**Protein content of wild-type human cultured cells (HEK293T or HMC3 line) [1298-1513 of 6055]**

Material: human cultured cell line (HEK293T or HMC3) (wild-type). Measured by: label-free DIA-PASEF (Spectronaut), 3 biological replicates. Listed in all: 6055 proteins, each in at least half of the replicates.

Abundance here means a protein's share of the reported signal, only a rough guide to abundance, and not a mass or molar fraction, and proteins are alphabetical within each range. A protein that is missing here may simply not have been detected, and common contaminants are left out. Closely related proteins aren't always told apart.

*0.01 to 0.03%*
Gene	Name
ACSL3	Fatty acid CoA ligase Acsl3
ADISSP	Adipose-secreted signaling protein
AHNAK	Neuroblast differentiation-associated protein AHNAK
AKR1A1	Aldo-keto reductase family 1 member A1
ANKHD1	Ankyrin repeat and KH domain-containing protein 1
APEH	Acylamino-acid-releasing enzyme
ATP6V1E1	V-type proton ATPase subunit E 1
ATPAF1	ATP synthase mitochondrial F1 complex assembly factor 1
B4DYZ1	ATP-dependent RNA helicase
BAG2	BAG family molecular chaperone regulator 2
BCAS2	Pre-mRNA-splicing factor SPF27
BCCIP	BRCA2 and CDKN1A-interacting protein
BZW2	eIF5-mimic protein 1
CADM1	Cell adhesion molecule 1
CAPN1	Calpain-1 catalytic subunit
CARHSP1	Calcium-regulated heat-stable protein 1
CAT	Catalase
CCDC6	Coiled-coil domain-containing protein 6
CDC123	Translation initiation factor eIF2 assembly protein
CFDP1	Craniofacial development protein 1
CGGBP1	CGG triplet repeat-binding protein 1
CHERP	Calcium homeostasis endoplasmic reticulum protein
CHMP2B	Charged multivesicular body protein 2b
CNOT1	CCR4-NOT transcription complex subunit 1
COA3	Cytochrome c oxidase assembly factor 3 homolog, mitochondrial
COPS6	COP9 signalosome complex subunit 6
CORO1C	Coronin-1C
CSK	Tyrosine-protein kinase CSK
CTNND1	Catenin delta-1
DBNL	Drebrin-like protein
DDI2	Protein DDI1 homolog 2
DDX24	ATP-dependent RNA helicase DDX24
DHCR24	Delta(24)-sterol reductase
DHFR	Dihydrofolate reductase
DNAAF5	Dynein axonemal assembly factor 5
DNAJC2	DnaJ homolog subfamily C member 2
DNM1L	Dynamin-1-like protein
DNPH1	5-hydroxymethyl-dUMP N-hydrolase
DRAP1	Dr1-associated corepressor
ECH1	Delta(3,5)-Delta(2,4)-dienoyl-CoA isomerase, mitochondrial
EEF1A2	Elongation factor 1-alpha 2
EHD4	EH domain-containing protein 4
ENOPH1	Enolase-phosphatase E1
ERLIN2	Erlin-2
EXOSC2	Exosome complex component RRP4
EXOSC8	Exosome complex component RRP43
FAM98A	Protein FAM98A
FKBP10	Peptidyl-prolyl cis-trans isomerase FKBP10
GCLM	Glutamate--cysteine ligase regulatory subunit
GINS2	DNA replication complex GINS protein PSF2
GLRX5	Glutaredoxin-related protein 5, mitochondrial
GLS	Glutaminase kidney isoform, mitochondrial
GLUL	Glutamine synthetase
GMDS	GDP-mannose 4,6 dehydratase
GNAI3	Guanine nucleotide-binding protein G(i) subunit alpha-3
GNAS	Guanine nucleotide-binding protein G(s) subunit alpha isoforms short
GNPNAT1	Glucosamine 6-phosphate N-acetyltransferase
GPS1	COP9 signalosome complex subunit 1
GTF3C5	General transcription factor 3C polypeptide 5
HDGFL2	Hepatoma-derived growth factor-related protein 2
HEL-S-95n	Sorbitol dehydrogenase
HK1	Hexokinase-1
HK2	Hexokinase-2
HNRNPL	Heterogeneous nuclear ribonucleoprotein L
HSPBP1	Hsp70-binding protein 1
IMPA1	Inositol monophosphatase 1
ITPA	Inosine triphosphate pyrophosphatase
KLC1	Kinesin light chain 1
KPNA3	Importin subunit alpha-4
KRR1	KRR1 small subunit processome component homolog
KRT18	Keratin, type I cytoskeletal 18
LSM4	U6 snRNA-associated Sm-like protein LSm4
MAPK3	Mitogen-activated protein kinase 3
MESD	LRP chaperone MESD
MORF4L2	Mortality factor 4-like protein 2
MPI	Mannose-6-phosphate isomerase
MRPL46	Large ribosomal subunit protein mL46
MRPL50	Large ribosomal subunit protein mL50
MRPS23	Small ribosomal subunit protein mS23
MRPS34	Small ribosomal subunit protein mS34
MTCH2	Mitochondrial carrier homolog 2
MTOR	Serine/threonine-protein kinase mTOR
MYCBP	c-Myc-binding protein
MYG1	MYG1 exonuclease
NDUFAB1	Acyl carrier protein, mitochondrial
NDUFS8	NADH dehydrogenase [ubiquinone] iron-sulfur protein 8, mitochondrial
NELFB	Negative elongation factor B
NIPSNAP2	Protein NipSnap homolog 2
NMD3	60S ribosomal export protein NMD3
NOMO2	BOS complex subunit NOMO2
NOSIP	Nitric oxide synthase-interacting protein
NRDC	Nardilysin
NSA2	Ribosome biogenesis protein NSA2 homolog
NT5DC1	5'-nucleotidase domain-containing protein 1
NUP153	Nuclear pore complex protein Nup153
NUP155	Nuclear pore complex protein Nup155
NUP43	Nucleoporin Nup43
NUP98	Nuclear pore complex protein Nup98-Nup96
PCBD1	Pterin-4-alpha-carbinolamine dehydratase
PDCD11	Protein RRP5 homolog
PDCD6	Programmed cell death protein 6
PEA15	Astrocytic phosphoprotein PEA-15
PFAS	phosphoribosylformylglycinamidine synthase
PFDN1	Prefoldin subunit 1
PFKL	ATP-dependent 6-phosphofructokinase, liver type
PGM2	Phosphopentomutase
PGRMC2	Membrane-associated progesterone receptor component 2
PHF5A	PHD finger-like domain-containing protein 5A
PLPBP	Pyridoxal phosphate homeostasis protein
PNO1	RNA-binding protein PNO1
PNPO	Pyridoxine-5'-phosphate oxidase
PPID	Peptidyl-prolyl cis-trans isomerase D
PPIE	Peptidyl-prolyl cis-trans isomerase E
PPP1R14B	Protein phosphatase 1 regulatory subunit 14B
PPP5C	Serine/threonine-protein phosphatase 5
PPP6C	Serine/threonine-protein phosphatase 6 catalytic subunit
PQBP1	Polyglutamine-binding protein 1
PRP4K	Serine/threonine-protein kinase PRP4 homolog
PRRC1	Protein PRRC1
PSMB3	Proteasome subunit beta type-3
PSPH	Phosphoserine phosphatase
PTRH2	Peptidyl-tRNA hydrolase 2, mitochondrial
PUM3	Pumilio homolog 3
PWP2	Periodic tryptophan protein 2 homolog
Q9HBB9	HC56
RAB21	Ras-related protein Rab-21
RAD23A	UV excision repair protein RAD23 homolog A
RAD54L2	Helicase ARIP4
RAVER1	Ribonucleoprotein, PTB binding 1
RBM10	RNA-binding protein 10
RO60	RNA-binding protein RO60
RPE	Ribulose-phosphate 3-epimerase
RRBP1	Ribosome-binding protein 1
RRP15	RRP15-like protein
S100A11	Protein S100-A11
SAAL1	Protein SAAL1
SAMHD1	Deoxynucleoside triphosphate triphosphohydrolase SAMHD1
SART1	U4/U6.U5 tri-snRNP-associated protein 1
SCARB2	Lysosome membrane protein 2
SCRIB	Protein scribble homolog
SEC16A	Protein transport protein Sec16A
SEC24C	Protein transport protein Sec24C
SEC31A	SEC31 homolog A, COPII coat complex component
SEC61B	Protein transport protein Sec61 subunit beta
SEH1L	Nucleoporin SEH1
SERPINH1	Serpin H1
SMARCB1	SWI/SNF-related matrix-associated actin-dependent regulator of chromatin subfamily B member 1
SNW1	SNW domain-containing protein 1
SNX5	Sorting nexin-5
SPTBN1	Spectrin beta chain, non-erythrocytic 1
SRP14	Signal recognition particle 14 kDa protein
STUB1	E3 ubiquitin-protein ligase CHIP
TACO1	Translational activator of cytochrome c oxidase 1
TCERG1	Transcription elongation regulator 1
THUMPD3	tRNA (guanine(6)-N(2))-methyltransferase THUMP3
TIGAR	Fructose-2,6-bisphosphatase TIGAR
TLE1	Transducin-like enhancer protein 1
TNPO3	Transportin-3
TP53	Cellular tumor antigen p53
TPT1	Translationally-controlled tumor protein
TRAPPC3	Trafficking protein particle complex subunit 3
TRIP13	Pachytene checkpoint protein 2 homolog
TSNAX	Translin-associated protein X
TWF2	Twinfilin-2
U2SURP	U2 snRNP-associated SURP motif-containing protein
UBL4A	Ubiquitin-like protein 4A
UBR2	E3 ubiquitin-protein ligase UBR2
UCHL5	Ubiquitin carboxyl-terminal hydrolase isozyme L5
UHRF1	E3 ubiquitin-protein ligase UHRF1
UNC45A	Protein unc-45 homolog A
UQCRQ	Cytochrome b-c1 complex subunit 8
USP9X	Ubiquitin carboxyl-terminal hydrolase 9X
VAMP2	Vesicle-associated membrane protein 2
VBP1	Prefoldin subunit 3
VPS29	Vacuolar protein sorting-associated protein 29
WDR43	WD repeat-containing protein 43
XPNPEP1	Xaa-Pro aminopeptidase 1

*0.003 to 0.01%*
Symbol	Protein name
A0A1W2PNV4	Actin-related protein 2/3 complex subunit 1A
AASDHPPT	L-aminoadipate-semialdehyde dehydrogenase-phosphopantetheinyl transferase
AGL	Glycogen debranching enzyme
AMOT	Angiomotin
AMPD2	AMP deaminase 2
ARPC1A	Actin-related protein 2/3 complex subunit 1A
BAZ1B	Tyrosine-protein kinase BAZ1B
CBFB	Core-binding factor subunit beta
CDK5	Cyclin-dependent kinase 5
COX17	Cytochrome c oxidase copper chaperone
CTNNA1	Catenin alpha-1
CYC1	Cytochrome c1, heme protein, mitochondrial
EMC1	ER membrane protein complex subunit 1
FDX1	Adrenodoxin, mitochondrial
FTO	Alpha-ketoglutarate-dependent dioxygenase FTO
GPD2	Glycerol-3-phosphate dehydrogenase, mitochondrial
HELLS	Lymphoid-specific helicase
IST1	IST1 homolog
LARP4	La-related protein 4
MOB4	MOB-like protein phocein
MRPL13	Large ribosomal subunit protein uL13m
MRPL22	Large ribosomal subunit protein uL22m
MRPL40	Large ribosomal subunit protein mL40
MYDGF	Myeloid-derived growth factor
NOL6	Nucleolar protein 6
NT5DC2	5'-nucleotidase domain-containing protein 2
PDXK	Pyridoxal kinase
POLR2C	DNA-directed RNA polymerase II subunit RPB3
POLR2E	DNA-directed RNA polymerases I, II, and III subunit RPABC1
RBM34	RNA-binding protein 34
SNX6	Sorting nexin-6
SPART	Spartin
STAG2	Cohesin subunit SA-2
SUPT5H	Transcription elongation factor SPT5
TMA16	Translation machinery-associated protein 16
UBA2	SUMO-activating enzyme subunit 2
WBP11	WW domain-binding protein 11
WDR6	tRNA (34-2'-O)-methyltransferase regulator WDR6
YLPM1	YLP motif-containing protein 1